Mus musculus Fam151a, Protein FAM151A

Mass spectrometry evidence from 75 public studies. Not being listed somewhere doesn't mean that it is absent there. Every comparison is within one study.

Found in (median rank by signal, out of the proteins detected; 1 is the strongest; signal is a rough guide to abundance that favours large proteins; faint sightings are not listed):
late 2-cell embryo | no. 200 of 5200 (2 studies, 180 to 220)
late 1-cell embryo | no. 210 of 5200 (2 studies, 190 to 240)
germinal vesicle oocytes | no. 190 of 3800 (2 studies, 140 to 240)
MII oocytes | no. 230 of 3800 (4 studies, 110 to 320)
kidney tubules | no. 570 of 6100 (2 studies, 520 to 620)
morula | no. 460 of 2400 (4 studies, 320 to 670)
pancreatic islets | no. 590 of 4100 (6 studies, 86 to 3700)
metaphase II oocytes | no. 380 of 1600 (1 study)
8-cell embryo | no. 420 of 1900 (4 studies, 250 to 680)
oocytes and preimplantation embryos | no. 500 of 2600 (1 study)
oocytes | no. 530 of 2800 (6 studies, 130 to 3700)
4-cell embryo | no. 430 of 1700 (4 studies, 230 to 460)
2-cell embryo | no. 440 of 1800 (2 studies, 440 to 450)
1-cell embryo | no. 550 of 2000 (2 studies, 440 to 650)
blastocyst | no. 900 of 4200 (5 studies, 540 to 1500)
full-grown oocytes | no. 840 of 3200 (2 studies, 360 to 1300)
urine | no. 400 of 640 (3 studies, 340 to 1100)
MIN6 cells | no. 1400 of 8300 (1 study)
kidney cortex | no. 670 of 1700 (1 study)
kidney | no. 1300 of 5100 (27 studies, middle half 860 to 1900)
small intestine epithelium | no. 1200 of 4200 (2 studies, 1100 to 1400)
glomerulus | no. 1600 of 7200 (2 studies, 1400 to 1800)
renal proximal tubule cells | no. 1300 of 2000 (1 study)
spleen | no. 2900 of 8100 (7 studies, 1300 to 5900)
small intestine | no. 3000 of 6900 (1 study)
ileum | no. 3100 of 6100 (1 study)
mini-oocytes | no. 3300 of 6000 (1 study)
intestine | no. 4300 of 8000 (1 study)
splenic red pulp macrophages | no. 4200 of 6400 (1 study)
ovary | no. 4900 of 7900 (1 study)
testis | no. 4900 of 7200 (1 study)
glomeruli | no. 5800 of 9700 (1 study)
kidney glomerulus | no. 6100 of 8800 (1 study)

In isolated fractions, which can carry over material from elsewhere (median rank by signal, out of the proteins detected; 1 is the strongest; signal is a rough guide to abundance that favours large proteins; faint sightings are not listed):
feces, extracellular proteins (Mus musculus with microbial community) | no. 110 of 370 (1 study)
kidney, integral membranes | no. 490 of 1700 (1 study)

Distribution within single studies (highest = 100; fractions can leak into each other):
germinal vesicle oocytes 100, metaphase II oocytes 54, 1-cell embryo 40, 4-cell embryo 40, down to blastocyst 21
kidney 100, liver 13, brain 12
kidney 100
MII oocytes 100, 4-cell embryo 72, late 2-cell embryo 69, 8-cell embryo 60, down to blastocyst 29
kidney 100, liver 10, brain 6
kidney 100, spleen 79, gonadal adipose tissue 10

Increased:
single pre-implantation mouse embryos | FOXO inhibitor vs none, both with L-carnitine under mTOR inhibitor for 2 days | 2.1× (n=4)
single pre-implantation mouse embryos | FOXO inhibitor vs none, both with L-carnitine under mTOR inhibitor for 5 days | 2.1× (n=5)
kidney of C57BL/6J mice | 4 weeks vs 1 week of age | 3.4× (n=10)
oocytes isolated from mouse ovaries | postnatal day 15 vs day 10 | 13× (n=6)
sorted male germ cells from mouse testis | zygotene vs leptotene spermatocytes | 4.1× (n=3)

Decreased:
blastocysts from C57BL/6J female x PWK/PhJ male mice, cultured in vitro from 8-cell embryos vs full-grown oocytes of C57BL/6J female mice | blastocyst vs full-grown oocyte | 3.5× (n=2)
kidney of adult male C57BL/6 mice | sepsis-associated acute kidney injury vs sepsis without kidney injury, both 24 h after LPS | 1.5× (n=6)
late 1-cell embryos of B6D2F1 mice vs metaphase II oocytes of B6D2F1 mice | late 1-cell embryos vs MII oocytes | 1.8× (n=2)
mouse oocytes and preimplantation embryos | late 1-cell embryo vs MII oocyte | 1.6× (n=3)
mouse MIN6 pancreatic beta-cells | Tmed6 knockdown vs control | 4× (n=4)
oocyte-like cells (mini-oocytes) induced in culture from mouse embryonic stem cells vs fully grown oocytes collected from ovaries of mice | 4F mini-oocytes (day 21) vs in vivo fully grown oocytes | 5.2× (n=3)
oocyte-like cells (mini-oocytes) induced in culture from mouse embryonic stem cells vs fully grown oocytes collected from ovaries of mice | 8F mini-oocytes (day 21) vs in vivo fully grown oocytes | 5.6× (n=3)
pancreatic islets of female mice | beta-cell Vps41 knockout vs floxed control | 12× (n=3)
islets of Langerhans from young adult mice | beta-cell Atg7 knockout vs littermate control | 1.7× (n=3)

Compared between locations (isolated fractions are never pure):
Mus musculus | kidney vs brain | 8.6× higher (n=2)
Mus musculus | kidney vs brain | 15× higher (n=2)
Mus musculus nuclear extract | kidney vs liver, ZT4 | quantified only in Kidney ZT4 (n=3)
Mus musculus nuclear extract | kidney vs liver, ZT7 | quantified only in Kidney ZT7 (n=3)
Mus musculus | lung vs kidney | quantified only in kidney (n=3)
Mus musculus | epithelial cell-enriched fraction vs whole jejunum tissue | 2.4× higher (n=9)